SFMBT2, Scm-like with four MBT domains protein 2, Homo sapiens

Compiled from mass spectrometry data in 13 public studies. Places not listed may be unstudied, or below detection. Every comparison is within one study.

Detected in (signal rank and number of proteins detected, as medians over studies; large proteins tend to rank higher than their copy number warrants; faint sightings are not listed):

U937 cells: no. 3100 of 7300 (1 study)
DKFZ-BT40 cells: no. 2900 of 5600 (1 study)
DKFZ-BT66 cells: no. 2900 of 5700 (1 study)
AML cells: no. 3300 of 6600 (1 study)
Flp-In T-REx 293 cells: no. 5400 of 8300 (1 study)
HEK293 cells: no. 5700 of 8700 (1 study)
NCI-H929 cells: no. 5800 of 8500 (1 study)
Huh7 cells: no. 6800 of 11000 (1 study)
SK-MEL-28 cells: no. 7100 of 11000 (1 study)

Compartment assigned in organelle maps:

nucleus: NCI-H727 cells

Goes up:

primary B cells isolated from human peripheral blood and cultured; EBV infection (4 days) vs uninfected: 1.5x (n=3)
primary B cells isolated from human peripheral blood and cultured; EBV infection (7 days) vs uninfected: 2x (n=3)
primary B cells isolated from human peripheral blood and cultured; EBV infection (14 days) vs uninfected: 2.7x (n=3)
primary B cells isolated from human peripheral blood and cultured; EBV infection (28 days) vs uninfected: 2.9x (n=3)
human OCI-Ly18 diffuse large B cell lymphoma cells; EZH2 inhibitor vs DMSO: 1.5x (n=4)

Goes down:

human HEK293T cells; miR-34a vs negative control siRNA: 1.4x (n=5)
human HEK293T cells; abasic-modified miR-34a vs negative control siRNA: 1.3x (n=5)
human induced pluripotent stem cells 201B7 vs human dermal fibroblasts HDF1388 in culture; iPSC 201B7 vs parental dermal fibroblasts: 44x (n=3)

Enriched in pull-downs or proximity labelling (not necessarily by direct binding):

anti-GFP pull-downs from nuclear extracts of human K562 cells; GFP-LSD1 pull-down vs control pull-down: quantified only in GFP-LSD1 (n=3)